ATG5 knockout versus wild-type rat PC12 cells: cellular proteome [1-191 of 383]

ATG5 is needed to attach LC3/GABARAP proteins to phosphatidylethanolamine, a step required for autophagosome formation. Cells lacking ATG5 therefore cannot carry out canonical macroautophagy. Whole-cell proteomes of ATG5 knockout PC12 cells were compared with wild-type cells to see how losing autophagy reshapes the proteome of these neuron-like cells.

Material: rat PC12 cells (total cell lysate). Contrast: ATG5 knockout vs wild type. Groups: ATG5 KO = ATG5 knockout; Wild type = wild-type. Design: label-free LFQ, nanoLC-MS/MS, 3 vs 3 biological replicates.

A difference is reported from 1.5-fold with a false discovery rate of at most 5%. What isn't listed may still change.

Of 1845 proteins compared, 255 were higher and 128 lower in “ATG5 KO” than in “Wild type”.

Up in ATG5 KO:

| symbol | name | fold | replicates agreeing |
| --- | --- | --- | --- |
| Sqstm1 | Sequestosome-1 | 46-fold | 3/3 |
| Calcoco1 | Calcium-binding and coiled-coil domain-containing protein 1 | 36-fold | 3/3 |
| Gabarapl2 | Gamma-aminobutyric acid receptor-associated protein-like 2 | 25-fold | 3/3 |
| Pdcl | Phosducin-like protein | 19-fold | 3/3 |
| Acat1 | Acetyl-CoA acetyltransferase, mitochondrial | 16-fold | 3/3 |
| Vapa | Vesicle-associated membrane protein-associated protein A | 14-fold | 3/3 |
| Sod2 | Superoxide dismutase [Mn], mitochondrial | 13-fold | 3/3 |
| Ero1a | ERO1-like protein alpha | 10-fold | 3/3 |
| Nefl | Neurofilament light polypeptide | 8.3-fold | 3/3 |
| Klc3 | Kinesin light chain 3 | 8.1-fold | 3/3 |
| Camsap1 | Calmodulin-regulated spectrin-associated protein 1 | 7.7-fold | 3/3 |
| Akap13 | A-kinase anchor protein 13 | 6.4-fold | 3/3 |
| Hsd17b4 | Peroxisomal multifunctional enzyme type 2 | 6.3-fold | 3/3 |
| Pex5l | PEX5-related protein | 6.3-fold | 3/3 |
| Rtn1 | Reticulon-1 | 6-fold | 3/3 |
| Tes | Testin | 5.6-fold | 3/3 |
| Dkc1 | H/ACA ribonucleoprotein complex subunit DKC1 | 5.5-fold | 3/3 |
| Ireb2 | Iron-responsive element-binding protein 2 | 5.5-fold | 3/3 |
| Kcnab2 | Voltage-gated potassium channel subunit beta-2 | 5.3-fold | 3/3 |
| Aco2 | Aconitate hydratase, mitochondrial | 5.1-fold | 3/3 |
| Hspa9 | Stress-70 protein, mitochondrial | 5.1-fold | 3/3 |
| Nefm | Neurofilament medium polypeptide | 4.9-fold | 3/3 |
| Hibch | 3-hydroxyisobutyryl-CoA hydrolase, mitochondrial | 4.5-fold | 3/3 |
| Gbp2 | Guanylate-binding protein 2 | 4.4-fold | 3/3 |
| Map1lc3b | Microtubule-associated protein 1 light chain 3 beta | 4.2-fold | 3/3 |
| Pak1 | Serine/threonine-protein kinase PAK 1 | 4.1-fold | 3/3 |
| Cnot9 | CCR4-NOT transcription complex subunit 9 | 3.8-fold | 3/3 |
| Zw10 | Centromere/kinetochore protein zw10 homolog | 3.8-fold | 3/3 |
| Nqo1 | NAD(P)H dehydrogenase [quinone] 1 | 3.7-fold | 3/3 |
| Myo1c | Unconventional myosin-Ic | 3.7-fold | 3/3 |
| Gpat3 | Glycerol-3-phosphate acyltransferase 3 | 3.7-fold | 2/2 |
| Rtn3 | Reticulon-3 | 3.7-fold | 3/3 |
| Elp6 | Elongator complex protein 6 | 3.7-fold | 3/3 |
| Ikbkg | NF-kappa-B essential modulator | 3.6-fold | 3/3 |
| Tbce | Tubulin-specific chaperone E | 3.5-fold | 3/3 |
| Cc2d1b | Coiled-coil and C2 domain-containing protein 1B | 3.4-fold | 3/3 |
| Lgals3bp | Galectin-3-binding protein | 3.4-fold | 3/3 |
| Ag2 | Uncharacterized protein C11orf96 homolog | 3.3-fold | 3/3 |
| Snapin | SNARE-associated protein Snapin | 3.1-fold | 2/2 |
| Prkar1a | cAMP-dependent protein kinase type I-alpha regulatory subunit | 3.1-fold | 3/3 |
| Hnrnpc | Heterogeneous nuclear ribonucleoprotein C | 3.1-fold | 3/3 |
| Cs | Citrate synthase, mitochondrial | 3.1-fold | 3/3 |
| Mitd1 | MIT domain-containing protein 1 | 3-fold | 3/3 |
| Pafah2 | Platelet-activating factor acetylhydrolase 2, cytoplasmic | 3-fold | 3/3 |
| Rbmxrtl | RNA-binding motif protein, X chromosome retrogene-like | 2.9-fold | 3/3 |
| Trio | Triple functional domain protein | 2.9-fold | 3/3 |
| Hspd1 | 60 kDa heat shock protein, mitochondrial | 2.9-fold | 3/3 |
| Serpinb1a | Leukocyte elastase inhibitor A | 2.9-fold | 3/3 |
| Mdh2 | Malate dehydrogenase, mitochondrial | 2.9-fold | 3/3 |
| Eif2ak2 | Interferon-induced, double-stranded RNA-activated protein kinase | 2.9-fold | 3/3 |
| Fahd1 | Oxaloacetate tautomerase FAHD1, mitochondrial | 2.8-fold | 2/2 |
| Atp1a1 | Sodium/potassium-transporting ATPase subunit alpha-1 | 2.7-fold | 3/3 |
| Acsl4 | Long-chain-fatty-acid--CoA ligase 4 | 2.6-fold | 3/3 |
| A1m | Alpha-1-macroglobulin | 2.6-fold | 3/3 |
| Smu1 | WD40 repeat-containing protein SMU1 | 2.6-fold | 3/3 |
| Tfrc | Transferrin receptor protein 1 | 2.6-fold | 3/3 |
| Got2 | Aspartate aminotransferase, mitochondrial | 2.5-fold | 3/3 |
| Trip13 | Pachytene checkpoint protein 2 homolog | 2.5-fold | 3/3 |
| Erp29 | Endoplasmic reticulum resident protein 29 | 2.5-fold | 3/3 |
| Rem2 | GTP-binding protein REM 2 | 2.4-fold | 3/3 |
| Hnrnpl | Heterogeneous nuclear ribonucleoprotein L | 2.4-fold | 3/3 |
| Actn1 | Alpha-actinin-1 | 2.4-fold | 3/3 |
| Commd3 | COMM domain-containing protein 3 | 2.4-fold | 3/3 |
| Ift81 | Intraflagellar transport protein 81 homolog | 2.4-fold | 3/3 |
| Chn1 | N-chimaerin | 2.4-fold | 3/3 |
| Acot7 | Cytosolic acyl coenzyme A thioester hydrolase | 2.4-fold | 3/3 |
| Chm | Rab proteins geranylgeranyltransferase component A 1 | 2.3-fold | 3/3 |
| Gsta4 | Glutathione S-transferase alpha-4 | 2.3-fold | 3/3 |
| Akr1b7 | Aldo-keto reductase family 1 member B7 | 2.3-fold | 3/3 |
| Ubac1 | Ubiquitin-associated domain-containing protein 1 | 2.3-fold | 3/3 |
| B2m | Beta-2-microglobulin | 2.3-fold | 3/3 |

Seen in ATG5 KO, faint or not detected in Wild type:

| gene name | name | replicates detected |
| --- | --- | --- |
| Mx2 | Interferon-induced GTP-binding protein Mx2 | 3/3 |
| Gsta3/Gsta5 | Glutathione S-transferase alpha-3 | 3/3 |
| Esyt1 | Extended synaptotagmin-1 | 3/3 |
| Prkar1b | cAMP-dependent protein kinase type I-beta regulatory subunit | 3/3 |
| Gabarap | Gamma-aminobutyric acid receptor-associated protein | 3/3 |
| Acadl | Long-chain specific acyl-CoA dehydrogenase, mitochondrial | 3/3 |
| Etfa | Electron transfer flavoprotein subunit alpha, mitochondrial | 3/3 |
| P56571 | ES1 protein homolog, mitochondrial | 3/3 |
| C1qbp | Complement component 1 Q subcomponent-binding protein, mitochondrial | 3/3 |
| Pnpla2 | Patatin-like phospholipase domain-containing protein 2 | 3/3 |
| Canx | Calnexin | 3/3 |
| Adm | Pro-adrenomedullin | 3/3 |
| Pip5k1a | Phosphatidylinositol 4-phosphate 5-kinase type-1 alpha | 3/3 |
| Rnf39 | RING finger protein 39 | 3/3 |
| Yipf3 | Protein YIPF3 | 3/3 |
| Fn1 | Fibronectin | 3/3 |
| Tufm | Elongation factor Tu, mitochondrial | 3/3 |
| Oas1a | 2'-5'-oligoadenylate synthase 1A | 3/3 |
| Dpysl4 | Dihydropyrimidinase-related protein 4 | 3/3 |
| Swi5 | DNA repair protein SWI5 homolog | 3/3 |
| Cdk5rap3 | CDK5 regulatory subunit-associated protein 3 | 3/3 |
| Acot2 | Acyl-coenzyme A thioesterase 2, mitochondrial | 3/3 |
| C9orf72 | Guanine nucleotide exchange factor C9orf72 homolog | 3/3 |
| Kctd1 | BTB/POZ domain-containing protein KCTD1 | 3/3 |
| Idh2 | Isocitrate dehydrogenase [NADP], mitochondrial | 3/3 |
| Kti12 | Protein KTI12 homolog | 3/3 |
| Prkab2 | 5'-AMP-activated protein kinase subunit beta-2 | 3/3 |
| Pld3 | 5'-3' exonuclease PLD3 | 3/3 |
| Trmt11 | tRNA (guanine(10)-N(2))-methyltransferase TRMT11 | 3/3 |
| Thrap3 | Thyroid hormone receptor-associated protein 3 | 3/3 |
| Slfn13 | Schlafen family member 13 | 3/3 |
| Eci1 | Enoyl-CoA delta isomerase 1, mitochondrial | 3/3 |
| Gpx3/Gpx6 | Glutathione peroxidase 3 | 3/3 |
| Apaf1 | Apoptotic protease-activating factor 1 | 3/3 |
| Map2k7 | Dual specificity mitogen-activated protein kinase kinase 7 | 3/3 |
| Mblac1 | Metallo-beta-lactamase domain-containing protein 1 | 3/3 |
| Hexb | Beta-hexosaminidase subunit beta | 3/3 |
| Sharpin | Sharpin | 3/3 |
| Atl3 | Atlastin-3 | 3/3 |
| Numbl | Numb-like protein | 3/3 |
| Filip1 | Filamin-A-interacting protein 1 | 3/3 |
| Rgs10 | Regulator of G-protein signaling 10 | 3/3 |
| Zfyve26 | Zinc finger FYVE domain-containing protein 26 | 3/3 |
| Lss | Lanosterol synthase | 3/3 |

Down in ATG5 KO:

| gene | protein name | fold | replicates agreeing |
| --- | --- | --- | --- |
| Gtf2i | General transcription factor II-I | 10-fold | 2/2 |
| Pi4ka | Phosphatidylinositol 4-kinase alpha | 6.3-fold | 3/3 |
| Fabp3 | Fatty acid-binding protein, heart | 4.3-fold | 2/2 |
| Golga4 | Golgin subfamily A member 4 | 4.3-fold | 3/3 |
| Capg | Macrophage-capping protein | 4.1-fold | 3/3 |
| Trmt10a | tRNA methyltransferase 10 homolog A | 3.9-fold | 3/3 |
| Edc4 | Enhancer of mRNA-decapping protein 4 | 3.5-fold | 3/3 |
| Skap2 | Src kinase-associated phosphoprotein 2 | 2.8-fold | 2/2 |
| Egln1 | Egl nine homolog 1 | 2.8-fold | 3/3 |
| Hspa13 | Heat shock 70 kDa protein 13 | 2.8-fold | 2/2 |
| Sumo1 | Small ubiquitin-related modifier 1 | 2.5-fold | 3/3 |
| Phgdh | D-3-phosphoglycerate dehydrogenase | 2.4-fold | 3/3 |
| Galm | Galactose mutarotase | 2.4-fold | 3/3 |
| Txnip | Thioredoxin-interacting protein | 2.3-fold | 3/3 |
| Hand2 | Heart- and neural crest derivatives-expressed protein 2 | 2.3-fold | 3/3 |
| Hk2 | Hexokinase-2 | 2.3-fold | 3/3 |
| Pou2f1/Pou2f3 | POU domain, class 2, transcription factor 1 | 2.2-fold | 3/3 |
| Pxk | PX domain-containing protein kinase-like protein | 2.2-fold | 3/3 |
| Pef1 | Peflin | 2.2-fold | 2/2 |
| Sumo2 | Small ubiquitin-related modifier 2 | 2.2-fold | 3/3 |
| Kif5a | Kinesin heavy chain isoform 5A | 2.2-fold | 3/3 |
| Dennd5a | DENN domain-containing protein 5A | 2.2-fold | 3/3 |
| Hk1 | Hexokinase-1 | 2.2-fold | 3/3 |
| Nherf1 | Na(+)/H(+) exchange regulatory cofactor NHE-RF1 | 2.2-fold | 3/3 |
| Derpc | Decreased expression in renal and prostate cancer protein | 2.1-fold | 3/3 |
| Snap25 | Synaptosomal-associated protein 25 | 2.1-fold | 3/3 |
| Nudt4 | Diphosphoinositol polyphosphate phosphohydrolase 2 | 2.1-fold | 2/2 |
| Rock1 | Rho-associated protein kinase 1 | 2.1-fold | 2/2 |
| Sumo3 | Small ubiquitin-related modifier 3 | 2.1-fold | 3/3 |
| Eno3 | Beta-enolase | 2.1-fold | 3/3 |
| M6pr | Cation-dependent mannose-6-phosphate receptor | 2-fold | 2/2 |
| Arnt2 | Aryl hydrocarbon receptor nuclear translocator 2 | 2-fold | 3/3 |
| Zfand6 | AN1-type zinc finger protein 6 | 2-fold | 3/3 |
| Ica1 | Islet cell autoantigen 1 | 2-fold | 3/3 |
| Phaf1 | Phagosome assembly factor 1 | 2-fold | 3/3 |
| Pold2 | DNA polymerase delta subunit 2 | 2-fold | 3/3 |
| As3mt | Arsenite methyltransferase | 2-fold | 3/3 |
| Smarce1 | SWI/SNF-related matrix-associated actin-dependent regulator of chromatin subfamily E member 1 | 2-fold | 3/3 |
| Plcb4 | 1-phosphatidylinositol 4,5-bisphosphate phosphodiesterase beta-4 | 1.9-fold | 3/3 |
| Hexim1 | Protein HEXIM1 | 1.9-fold | 3/3 |
| Sde2 | UBL fusion protein SDE2 | 1.9-fold | 3/3 |
| Tdp1 | Tyrosyl-DNA phosphodiesterase 1 | 1.9-fold | 3/3 |
| Ezr | Ezrin | 1.9-fold | 3/3 |
| Gstm1 | Glutathione S-transferase Mu 1 | 1.9-fold | 3/3 |
| Aimp2 | Aminoacyl tRNA synthase complex-interacting multifunctional protein 2 | 1.9-fold | 3/3 |
| Purb | Transcriptional regulator protein Pur-beta | 1.9-fold | 3/3 |
| Ube2f | NEDD8-conjugating enzyme UBE2F | 1.9-fold | 3/3 |
| Zranb2 | Zinc finger Ran-binding domain-containing protein 2 | 1.9-fold | 3/3 |
| Dlst | Dihydrolipoyllysine-residue succinyltransferase component of 2-oxoglutarate dehydrogenase complex, mitochondrial | 1.9-fold | 2/2 |
| Snap91 | Clathrin coat assembly protein AP180 | 1.9-fold | 3/3 |
| Arf6 | ADP-ribosylation factor 6 | 1.9-fold | 3/3 |
| Ankzf1 | tRNA endonuclease ANKZF1 | 1.9-fold | 3/3 |
| Uck2 | Uridine-cytidine kinase 2 | 1.8-fold | 3/3 |
| Hmgb1 | High mobility group protein B1 | 1.8-fold | 3/3 |
| Mecp2 | Methyl-CpG-binding protein 2 | 1.8-fold | 3/3 |
| Rpl36a | Large ribosomal subunit protein eL42 | 1.8-fold | 3/3 |
| Ap3m2 | AP-3 complex subunit mu-2 | 1.8-fold | 3/3 |
| Pds5a | Sister chromatid cohesion protein PDS5 homolog A | 1.8-fold | 3/3 |
| Rpl8 | Large ribosomal subunit protein uL2 | 1.8-fold | 3/3 |
| Mast1 | Microtubule-associated serine/threonine-protein kinase 1 | 1.8-fold | 3/3 |
| Hnrnpm | Heterogeneous nuclear ribonucleoprotein M | 1.8-fold | 3/3 |
| Cryz | Quinone oxidoreductase | 1.8-fold | 3/3 |
| Calm3/Calm2/Calm1/… | Calmodulin-3 | 1.8-fold | 3/3 |
| Mapk8ip3 | C-Jun-amino-terminal kinase-interacting protein 3 | 1.8-fold | 3/3 |
| Mcrip1 | Mapk-regulated corepressor-interacting protein 1 | 1.8-fold | 3/3 |
| Ppp1r14c | Protein phosphatase 1 regulatory subunit 14C | 1.8-fold | 3/3 |
| Stxbp2 | Syntaxin-binding protein 2 | 1.7-fold | 3/3 |
| Stn1 | CST complex subunit STN1 | 1.7-fold | 3/3 |
| Snx3 | Sorting nexin-3 | 1.7-fold | 3/3 |
| Rab1A | Ras-related protein Rab-1A | 1.7-fold | 3/3 |
| Pkn2 | Serine/threonine-protein kinase N2 | 1.7-fold | 3/3 |

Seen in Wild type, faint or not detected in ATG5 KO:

| gene | name | replicates detected |
| --- | --- | --- |
| Setd6 | N-lysine methyltransferase SETD6 | 3/3 |
| Atg5 | Autophagy protein 5 | 3/3 |
| Acyp2 | Acylphosphatase-2 | 3/3 |
| Sytl4 | Synaptotagmin-like protein 4 | 3/3 |
| Sult2b1 | Sulfotransferase 2B1 | 3/3 |

The strongest increases are in the autophagy receptors sequestosome-1 (p62) and CALCOCO1 and in their partner GABARAPL2; LC3B and GABARAP are also higher. These accumulate when autophagic turnover is blocked, and ATG5 itself was not detected in the knockout. Several mitochondrial enzymes and ER or reticulon proteins are also higher, consistent with reduced mitophagy and ER-phagy. The study describes two biological replicates of the total proteome, each run three times, so the replicates here may partly be technical repeats and the variability between independent samples may be underestimated.